**UNC45A (Unc-45 myosin chaperone A) in Gallus gallus [A0A1D5P9T4]**

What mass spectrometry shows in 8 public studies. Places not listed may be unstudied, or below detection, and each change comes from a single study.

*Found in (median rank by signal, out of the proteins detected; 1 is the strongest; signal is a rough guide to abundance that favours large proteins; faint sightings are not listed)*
DT40 cells [#1100 of 5100 (2 studies, 1000 to 1200)]
midbrain [#1600 of 5800 (1 study)]
embryonic fibroblasts [#1200 of 2300 (1 study)]
chondrogenic micromass culture [#2600 of 5900 (1 study)]
brain [#3100 of 6300 (1 study)]
bursa of Fabricius (Gallus gallus with Reticuloendotheliosis virus) [#3300 of 5600 (1 study)]
liver [#3300 of 5300 (1 study)]

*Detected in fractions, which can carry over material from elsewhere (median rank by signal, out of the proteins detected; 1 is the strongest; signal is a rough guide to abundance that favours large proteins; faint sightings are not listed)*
DT40 cells, chromatin [#710 of 4200 (1 study)]

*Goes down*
chondrogenic micromass cultures from chicken embryonic limb bud chondroprogenitor cells | day 6 vs day 1 of chondrogenic culture | 2.1x (n=3)